## Francisella novicida lpxD1 mutant versus wild type: membrane-enriched proteome at 21 °C (1 to 199 of 398)

LpxD1 is one of two Francisella LpxD paralogues, which transfer the N-linked acyl chains onto lipid A and allow the bacterium to adjust lipid A structure to temperature. An lpxD1 null mutant and wild-type U112 were grown at 21 °C, and membrane-enriched fractions were compared by label-free mass spectrometry.

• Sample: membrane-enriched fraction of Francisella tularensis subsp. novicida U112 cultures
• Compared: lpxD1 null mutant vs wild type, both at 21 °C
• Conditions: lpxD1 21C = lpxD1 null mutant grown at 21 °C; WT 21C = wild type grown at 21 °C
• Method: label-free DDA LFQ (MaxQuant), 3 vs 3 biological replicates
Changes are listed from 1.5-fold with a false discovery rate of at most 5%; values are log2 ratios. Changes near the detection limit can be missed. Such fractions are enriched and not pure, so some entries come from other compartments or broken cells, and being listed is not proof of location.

Of 1056 proteins compared, 212 were higher and 186 lower in “lpxD1 21C” than in “WT 21C”.

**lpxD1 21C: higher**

| Gene name | Accession | Protein | Log2 fold change | Replicates agreeing |
| --- | --- | --- | --- | --- |
| pdpC | A0Q7I0 | Uncharacterized protein | +6.0 | 3/3 |
| FTN_1317 | A0Q7H8 | Uncharacterized protein | +3.9 | 3/3 |
| pdpD | A0Q7I6 | Uncharacterized protein | +3.5 | 3/3 |
| FTN_0131 | A0Q477 | Uncharacterized protein | +3.5 | 3/3 |
| xseA | A0Q739 | Exodeoxyribonuclease 7 large subunit | +3.4 | 3/3 |
| FTN_1315 | A0Q7H6 | Uncharacterized protein | +3.0 | 3/3 |
| bglX | A0Q7X6 | Glycosyl hydrolase family 3 | +2.9 | 3/3 |
| FTN_1438 | A0Q7U1 | Bifunctional protein: 3-hydroxacyl-CoA dehydrogenase/acyl-CoA-binding protein | +2.7 | 3/3 |
| pdpA | A0Q7H0 | Uncharacterized protein | +2.6 | 3/3 |
| FTN_1083 | A0Q6V4 | Uncharacterized protein | +2.5 | 3/3 |
| FTN_1316 | A0Q7H7 | Type IV / VI secretion system DotU domain-containing protein | +2.5 | 3/3 |
| FTN_1261 | A0Q7C7 | Uncharacterized protein | +2.4 | 3/3 |
| iglC | A0Q7I3 | Intracellular growth locus protein C | +2.4 | 3/3 |
| gcvT | A0Q585 | Aminomethyltransferase | +2.2 | 3/3 |
| FTN_0103 | A0Q449 | Uncharacterized protein | +2.1 | 3/3 |
| FTN_1311 | A0Q7H2 | Type VI lipoprotein IgE-like C-terminal domain-containing protein | +2.1 | 3/3 |
| iglA | A0Q7I5 | Intracellular growth locus protein A | +2.1 | 3/3 |
| FTN_1167 | A0Q738 | Uncharacterized protein | +2.1 | 3/3 |
| FTN_0855 | A0Q678 | Uncharacterized protein | +2.1 | 3/3 |
| recX | A0Q469 | Regulatory protein RecX | +2.1 | 3/3 |
| pdpB | A0Q7H1 | Uncharacterized protein | +2.1 | 3/3 |
| pepO | A0Q757 | M13 family metallopeptidase | +2.0 | 3/3 |
| ipdC | A0Q462 | Indolepyruvate decarboxylase | +2.0 | 3/3 |
| iglD | A0Q7I2 | Intracellular growth locus protein D | +2.0 | 3/3 |
| FTN_0791 | A0Q616 | Uncharacterized protein | +2.0 | 3/3 |
| FTN_0032 | A0Q3X8 | Uncharacterized protein | +2.0 | 3/3 |
| FTN_1300 | A0Q7G6 | Transcriptional regulator, LysR family | +1.9 | 3/3 |
| FTN_1069 | A0Q6U1 | Uncharacterized protein | +1.8 | 3/3 |
| FTN_0864 | A0Q687 | Uncharacterized protein | +1.8 | 3/3 |
| FTN_0900 | A0Q6C3 | Uncharacterized protein | +1.7 | 3/3 |
| rimK | A0Q499 | Glutathione synthase/ribosomal protein S6 modification enzyme | +1.7 | 3/3 |
| sdaA | A0Q5X6 | L-serine dehydratase | +1.7 | 3/3 |
| FTN_1118 | A0Q6Y9 | Lipoprotein | +1.7 | 3/3 |
| pip | A0Q8L8 | Proline iminopeptidase | +1.7 | 3/3 |
| FTN_1313 | A0Q7H4 | Uncharacterized protein | +1.7 | 3/3 |
| FTN_0089 | A0Q435 | Allophanate hydrolase subunit 2 | +1.6 | 3/3 |
| bfr | A0Q7R5 | Bacterioferritin | +1.6 | 3/3 |
| spoT | A0Q769 | GDP diphosphokinase/guanosine-3,5-bis(Diphosphate) 3-diphosphatase | +1.6 | 3/3 |
| FTN_0911 | A0Q6D4 | Glycosyl hydrolases family 31 protein | +1.6 | 3/3 |
| FTN_1526 | A0Q826 | Dihydrolipoamide dehydrogenase | +1.6 | 3/3 |
| FTN_1049 | A0Q6S1 | Oxidoreductase | +1.6 | 3/3 |
| iglB | A0Q7I4 | Intracellular growth locus protein B | +1.6 | 3/3 |
| fadE | A0Q7U0 | Acyl-CoA dehydrogenase | +1.6 | 3/3 |
| ispG | A0Q6U8 | 4-hydroxy-3-methylbut-2-en-1-yl diphosphate synthase (flavodoxin) | +1.6 | 3/3 |
| oppA | A0Q888 | ABC-type oligopeptide transport system, periplasmic component | +1.5 | 3/3 |
| FTN_0033 | A0Q3X9 | chorismate mutase | +1.5 | 3/3 |
| FTN_1444 | A0Q7U7 | Ornithine cyclodeaminase | +1.5 | 3/3 |
| galU | A0Q5V5 | UTP--glucose-1-phosphate uridylyltransferase | +1.5 | 3/3 |
| FTN_1103 | A0Q6X4 | Bacterial lipoprotein FTN_1103 | +1.5 | 3/3 |
| oxyR | A0Q6I2 | Oxidative stress transcriptional regulator | +1.5 | 3/3 |
| FTN_0504 | A0Q584 | Lysine decarboxylase | +1.4 | 3/3 |
| FTN_0439 | A0Q527 | Uncharacterized protein | +1.4 | 3/3 |
| FTN_0094 | A0Q440 | Transcriptional regulator, LysR family | +1.4 | 3/3 |
| trpB | A0Q8M6 | Tryptophan synthase beta chain | +1.4 | 3/3 |
| uvrD | A0Q889 | DNA helicase | +1.4 | 3/3 |
| ndh | A0Q6D5 | NADH dehydrogenase | +1.4 | 3/3 |
| fadD | A0Q7T9 | Long chain fatty acid CoA ligase | +1.4 | 3/3 |
| truB | A0Q7W5 | tRNA pseudouridine synthase B | +1.4 | 3/3 |
| katG | A0Q5L1 | Catalase-peroxidase | +1.4 | 3/3 |
| leuB | A0Q405 | 3-isopropylmalate dehydrogenase | +1.3 | 3/3 |
| cynT | A0Q6V8 | Carbonic anhydrase | +1.3 | 3/3 |
| bcp | A0Q8P2 | Bacterioferritin comigratory protein | +1.3 | 3/3 |
| FTN_0326 | A0Q4R7 | Uncharacterized protein | +1.3 | 3/3 |
| putA | A0Q702 | Bifunctional protein PutA | +1.3 | 3/3 |
| lpxD | A0Q4E5 | UDP-3-O-acylglucosamine N-acyltransferase | +1.3 | 3/3 |
| FTN_0632 | A0Q5L0 | Deoxyguanosinetriphosphate triphosphohydrolase-like protein | +1.3 | 3/3 |
| glnA | A0Q4B7 | Glutamine synthetase | +1.3 | 3/3 |
| recN | A0Q500 | DNA repair protein RecN | +1.2 | 3/3 |
| glmM | A0Q8C5 | Phosphoglucosamine mutase | +1.2 | 3/3 |
| FTN_0346 | A0Q4T7 | OmpA family protein | +1.2 | 3/3 |
| FTN_0588 | A0Q5G8 | Asparaginase | +1.2 | 3/3 |
| FTN_1506 | A0Q806 | Pilus assembly protein | +1.2 | 3/3 |
| FTN_0290 | A0Q4N1 | Uncharacterized protein | +1.2 | 3/3 |
| FTN_1613 | A0Q8A8 | Peptidase, U61 family | +1.2 | 3/3 |
| FTN_0958 | A0Q6I1 | Peroxiredoxin, AhpC-TSA family protein | +1.2 | 3/3 |
| FTN_1158 | A0Q729 | Methyltransferase | +1.2 | 3/3 |
| FTN_1769 | A0Q8Q4 | Heat shock protein, HSP20 family | +1.2 | 3/3 |
| FTN_0088 | A0Q434 | Lactam utilization protein | +1.2 | 3/3 |
| FTN_1109 | A0Q6Y0 | Rhodanese-like family protein | +1.2 | 3/3 |
| leuC | A0Q407 | 3-isopropylmalate dehydratase large subunit | +1.2 | 3/3 |
| sspA | A0Q5C9 | Stringent starvation protein A | +1.1 | 3/3 |
| kdpD | A0Q8K7 | Two component regulator, sensor histidine kinase kdpD | +1.1 | 3/3 |
| adhC | A0Q4Z7 | S-(hydroxymethyl)glutathione dehydrogenase | +1.1 | 3/3 |
| sufB | A0Q674 | SufS activator complex, sufB subunit | +1.1 | 3/3 |
| FTN_1448 | A0Q7V1 | Uncharacterized protein | +1.1 | 3/3 |
| FTN_0480 | A0Q561 | Uncharacterized protein | +1.1 | 3/3 |
| FTN_0819 | A0Q642 | 6-hydroxymethyl-7,8-dihydropterin pyrophosphokinase/dihydropteroate synthase | +1.1 | 3/3 |
| FTN_0081 | A0Q427 | Uncharacterized protein | +1.1 | 3/3 |
| mutM | A0Q5I3 | Formamidopyrimidine-DNA glycosylase | +1.1 | 3/3 |
| FTN_0282 | A0Q4M5 | Uncharacterized protein | +1.1 | 3/3 |
| slt | A0Q577 | Soluble lytic murein transglycosylase | +1.1 | 3/3 |
| rimM | A0Q860 | Ribosome maturation factor RimM | +1.1 | 3/3 |
| FTN_1534 | A0Q834 | Uncharacterized protein | +1.1 | 3/3 |
| deoB | A0Q897 | Phosphopentomutase | +1.0 | 3/3 |
| carA | A0Q3W7 | Carbamoyl-phosphate synthase small chain | +1.0 | 3/3 |
| FTN_0583 | A0Q5G3 | Transcriptional regulator, LysR family | +1.0 | 3/3 |
| FTN_0841 | A0Q664 | ThiJ/PfpI family protein | +1.0 | 3/3 |

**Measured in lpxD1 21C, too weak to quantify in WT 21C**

| Gene name | Accession | Description | Replicates detected |
| --- | --- | --- | --- |
| rpmI | A0Q760 | Large ribosomal subunit protein bL35 | 3/3 |
| FTN_1320 | A0Q7I1 | Uncharacterized protein | 3/3 |
| FTN_1318 | A0Q7H9 | Uncharacterized protein | 3/3 |
| FTN_1071 | A0Q6U3 | Uncharacterized protein | 3/3 |
| FTN_1491 | A0Q7Z3 | Adenine specific DNA methylase | 3/3 |
| FTN_1741 | A0Q8M8 | Uncharacterized protein | 3/3 |

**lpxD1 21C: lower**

| Gene | Accession | Protein | Log2 fold change | Replicates agreeing |
| --- | --- | --- | --- | --- |
| FTN_0043 | A0Q3Y9 | Type VI secretion system contractile sheath large subunit | -2.3 | 3/3 |
| FTN_0067 | A0Q413 | Uncharacterized protein | -2.3 | 3/3 |
| FTN_0151 | A0Q496 | ABC-type nitrate/sulfonate/bicarbonate transport system, ATPase component | -2.2 | 3/3 |
| FTN_0044 | A0Q3Z0 | Uncharacterized protein | -2.1 | 3/3 |
| FTN_0885 | A0Q6A8 | Proton-dependent oligopeptide transporter (POT) family protein, di-or tripeptide:H+ symporter | -2.1 | 3/3 |
| FTN_0709 | A0Q5T6 | Uncharacterized protein | -2.0 | 3/3 |
| rpmA | A0Q5Q3 | Large ribosomal subunit protein bL27 | -2.0 | 3/3 |
| rpsR | A0Q6H3 | Small ribosomal subunit protein bS18 | -1.9 | 3/3 |
| rpsO | A0Q5I8 | Small ribosomal subunit protein uS15 | -1.9 | 3/3 |
| rplU | A0Q5Q2 | Large ribosomal subunit protein bL21 | -1.9 | 3/3 |
| ostA2 | A0Q5U0 | LPS-assembly protein LptD | -1.8 | 3/3 |
| FTN_1061 | A0Q6T3 | Acid phosphatase, HAD superfamily protein | -1.7 | 3/3 |
| efp | A0Q415 | Elongation factor P | -1.7 | 3/3 |
| lysP | A0Q4N7 | Lysine:H+ symporter | -1.7 | 3/3 |
| lpxA | A0Q7Y0 | Acyl-[acyl-carrier-protein]--UDP-N-acetylglucosamine O-acyltransferase | -1.5 | 3/3 |
| FTN_0915 | A0Q6D8 | Uncharacterized protein | -1.5 | 3/3 |
| asnB | A0Q6F8 | Asparagine synthase | -1.5 | 3/3 |
| FTN_0133 | A0Q479 | Ribonuclease II family protein | -1.4 | 3/3 |
| FTN_0463 | A0Q551 | Uncharacterized protein | -1.4 | 3/3 |
| FTN_0932 | A0Q6F5 | ABC transporter, ATP-binding protein | -1.4 | 3/3 |
| sdaC | A0Q3W4 | Serine permease | -1.4 | 3/3 |
| FTN_0714 | A0Q5U1 | PKD/Chitinase domain-containing protein | -1.4 | 3/3 |
| rpmE | A0Q4M1 | Large ribosomal subunit protein bL31 | -1.4 | 3/3 |
| prfB | A0Q4B2 | Peptide chain release factor 2 | -1.4 | 3/3 |
| rpsP | A0Q861 | Small ribosomal subunit protein bS16 | -1.3 | 3/3 |
| FTN_0936 | A0Q6F9 | Uncharacterized protein | -1.3 | 3/3 |
| dnaJ | A0Q7E9 | Chaperone protein DnaJ | -1.3 | 3/3 |
| prfA | A0Q844 | Peptide chain release factor 1 | -1.3 | 3/3 |
| FTN_0072 | A0Q418 | LPS fatty acid acyltransferase | -1.3 | 3/3 |
| rplV | A0Q4I8 | Large ribosomal subunit protein uL22 | -1.3 | 3/3 |
| FTN_0765 | A0Q5Z1 | Choloylglycine hydrolase family protein | -1.3 | 3/3 |
| ribD | A0Q460 | Riboflavin biosynthesis protein RibD | -1.3 | 3/3 |
| feoB | A0Q412 | Ferrous iron transport protein B | -1.3 | 3/3 |
| secY | A0Q4K3 | Protein translocase subunit SecY | -1.2 | 3/3 |
| pilM | A0Q712 | Type IV pili, pilus assembly protein | -1.2 | 3/3 |
| atpG | A0Q8E0 | ATP synthase gamma chain | -1.2 | 3/3 |
| rplN | A0Q4J3 | Large ribosomal subunit protein uL14 | -1.2 | 3/3 |
| atpA | A0Q8E1 | ATP synthase subunit alpha | -1.2 | 3/3 |
| rpsL | A0Q4H9 | Small ribosomal subunit protein uS12 | -1.2 | 3/3 |
| rpsJ | A0Q4I2 | Small ribosomal subunit protein uS10 | -1.2 | 3/3 |
| FTN_1184 | A0Q755 | Hypothetical membrane protein | -1.2 | 3/3 |
| rpsK | A0Q4K6 | Small ribosomal subunit protein uS11 | -1.2 | 3/3 |
| pilC | A0Q6Y7 | Type IV pili polytopic inner membrane protein | -1.2 | 3/3 |
| FTN_0407 | A0Q4Z5 | Amino acid transporter (AAT) family protein | -1.2 | 3/3 |
| FTN_1564 | A0Q863 | Fatty acid desaturase | -1.2 | 3/3 |
| rpsT | A0Q452 | Small ribosomal subunit protein bS20 | -1.2 | 3/3 |
| prfC | A0Q892 | Peptide chain release factor 3 | -1.1 | 3/3 |
| rplC | A0Q4I3 | Large ribosomal subunit protein uL3 | -1.1 | 3/3 |
| atpC | A0Q8D8 | ATP synthase epsilon chain | -1.1 | 3/3 |
| FTN_0934 | A0Q6F7 | Microcin J25-processing protein McjB C-terminal domain-containing protein | -1.1 | 3/3 |
| coaE | A0Q7Z8 | Dephospho-CoA kinase | -1.1 | 3/3 |
| FTN_0300 | A0Q4P1 | Glycosyl transferase, group 2 | -1.1 | 3/3 |
| atpH | A0Q8E2 | ATP synthase subunit delta | -1.1 | 3/3 |
| topA | A0Q520 | DNA topoisomerase 1 | -1.1 | 3/3 |
| rpsI | A0Q7F5 | 30S ribosomal protein S9 | -1.1 | 3/3 |
| rplP | A0Q4J0 | Large ribosomal subunit protein uL16 | -1.1 | 3/3 |
| FTN_1170 | A0Q741 | Uncharacterized protein | -1.1 | 3/3 |
| rpsN | A0Q4J6 | Small ribosomal subunit protein uS14 | -1.1 | 3/3 |
| atpD | A0Q8D9 | ATP synthase subunit beta | -1.1 | 3/3 |
| FTN_0071 | A0Q417 | LPS fatty acid acyltransferase | -1.1 | 3/3 |
| FTN_0140 | A0Q486 | ABC-type anion transport system, duplicated permease component | -1.0 | 3/3 |
| fusA | A0Q4I1 | Elongation factor G | -1.0 | 3/3 |
| rpsD | A0Q4K7 | Small ribosomal subunit protein uS4 | -1.0 | 3/3 |
| rplK | A0Q871 | Large ribosomal subunit protein uL11 | -1.0 | 3/3 |
| FTN_0837 | A0Q660 | Uncharacterized protein | -1.0 | 3/3 |
| rplM | A0Q7F4 | Large ribosomal subunit protein uL13 | -1.0 | 3/3 |
| rpsH | A0Q4J7 | Small ribosomal subunit protein uS8 | -1.0 | 3/3 |
| rpmD | A0Q4K1 | Large ribosomal subunit protein uL30 | -1.0 | 3/3 |
| rplB | A0Q4I6 | Large ribosomal subunit protein uL2 | -1.0 | 3/3 |
| rpsS | A0Q4I7 | Small ribosomal subunit protein uS19 | -1.0 | 3/3 |
| cls | A0Q6A0 | Cardiolipin synthetase | -1.0 | 3/3 |
| FTN_1273 | A0Q7D9 | Long chain fatty acid CoA ligase | -1.0 | 3/3 |
| gdhA | A0Q832 | Glutamate dehydrogenase | -1.0 | 3/3 |
| rpsB | A0Q4H1 | Small ribosomal subunit protein uS2 | -1.0 | 3/3 |
| rpsM | A0Q4K5 | Small ribosomal subunit protein uS13 | -1.0 | 3/3 |
| ubiH | A0Q7A3 | 2-octaprenyl-6-methoxyphenyl hydroxylase | -1.0 | 3/3 |
| FTN_1666 | A0Q8F8 | Ubiquinone biosynthesis accessory factor UbiK | -1.0 | 3/3 |
| lpxE | A0Q504 | Lipid A 1-phosphatase | -1.0 | 3/3 |
| FTN_1693 | A0Q8I5 | ATP-binding cassette (ABC) superfamily protein | -1.0 | 3/3 |
| FTN_1535 | A0Q835 | Short chain dehydrogenase | -1.0 | 3/3 |
| rplY | A0Q6N0 | Large ribosomal subunit protein bL25 | -1.0 | 3/3 |
| rpsQ | A0Q4J2 | Small ribosomal subunit protein uS17 | -1.0 | 3/3 |
| FTN_1018 | A0Q6P0 | Aldolase/adducin class II family protein | -1.0 | 3/3 |
| rplL | A0Q868 | Large ribosomal subunit protein bL12 | -1.0 | 3/3 |
| atpF | A0Q8E3 | ATP synthase subunit b | -1.0 | 3/3 |
| secG | A0Q8C3 | Protein-export membrane protein SecG | -1.0 | 3/3 |
| rplJ | A0Q869 | Large ribosomal subunit protein uL10 | -0.9 | 3/3 |
| cydA | A0Q4D8 | Cytochrome bd-I terminal oxidase subunit I | -0.9 | 3/3 |
| deaD | A0Q5R7 | ATP-dependent RNA helicase DeaD | -0.9 | 3/3 |
| rpsF | A0Q6H4 | Small ribosomal subunit protein bS6 | -0.9 | 3/3 |
| FTN_0700 | A0Q5S7 | L-Ala-D/L-Glu epimerase | -0.9 | 3/3 |
| rpsC | A0Q4I9 | Small ribosomal subunit protein uS3 | -0.9 | 3/3 |
| pilD | A0Q6M3 | Type 4 prepilin-like proteins leader peptide-processing enzyme | -0.9 | 2/2 |
| kpsC | A0Q781 | Capsule polysaccharide export protein KpsC | -0.9 | 3/3 |
| rplT | A0Q759 | Large ribosomal subunit protein bL20 | -0.9 | 3/3 |
| FTN_0051 | A0Q3Z7 | Type IV / VI secretion system DotU domain-containing protein | -0.9 | 3/3 |

Pathogenicity island proteins such as PdpA, PdpC, PdpD, IglA, IglC and IglD are raised in the mutant. Several lipid A and LPS pathway proteins are lower, including LpxA, the acyltransferase FTN_0072 and LptD, as are several ribosomal proteins. The mutant is a single strain.